# CREG-like beta-barrel domain-containing protein (At1g51560) in Arabidopsis thaliana

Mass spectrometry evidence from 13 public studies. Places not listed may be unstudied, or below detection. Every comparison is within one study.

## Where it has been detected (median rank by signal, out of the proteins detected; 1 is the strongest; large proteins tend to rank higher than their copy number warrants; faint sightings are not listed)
- cell suspension culture; rank 800 of 4800 (1 study)
- cultured cells; rank 1100 of 2800 (1 study)
- seedling; rank 3000 of 5600 (4 studies, 2400 to 3500)
- root; rank 3400 of 6400 (2 studies, 3100 to 3800)
- whole plant; rank 3100 of 4900 (3 studies, 3000 to 4500)

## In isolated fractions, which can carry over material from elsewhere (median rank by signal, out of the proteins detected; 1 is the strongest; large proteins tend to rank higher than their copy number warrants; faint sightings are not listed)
- cell suspension culture, soluble fraction; rank 810 of 6000 (1 study)

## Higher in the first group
- whole seedlings of Arabidopsis thaliana Col-0 grown 3 days in the dark; 72 h white light vs 0 h (etiolated): 1.6x (n=3)
- whole seedlings of Arabidopsis thaliana Col-0 grown 3 days in the dark; 96 h white light vs 0 h (etiolated): 1.8x (n=3)

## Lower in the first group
- Arabidopsis thaliana plants; nitrogen starvation vs control with nitrogen, in atg7 knockout: 1.6x (n=4)
- Arabidopsis thaliana plants; nitrogen starvation vs control with nitrogen, in atg8 nine-gene mutant: 1.6x (n=4)

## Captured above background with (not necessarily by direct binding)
- anti-GFP pull-downs from nucleus-enriched extracts of 10-day-old Arabidopsis thaliana seedlings; ACINUS-VENUS-TurboID pull-down vs YFP-TurboID control pull-down: quantified only in ACINUS bait (n=3)